**Chlorocebus sabaeus A0A0D9R3D9, DHR-2 domain-containing protein**

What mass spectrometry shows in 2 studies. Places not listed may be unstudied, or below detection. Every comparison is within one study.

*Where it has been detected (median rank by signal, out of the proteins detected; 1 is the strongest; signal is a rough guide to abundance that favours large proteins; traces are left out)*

• COS-7 cells; rank 2600 of 7900 (1 study)
• Vero E6 cells (Chlorocebus sabaeus with Severe acute respiratory syndrome coronavirus 2); rank 3900 of 6100 (1 study)
• Vero E6 cells; rank 4100 of 6100 (1 study)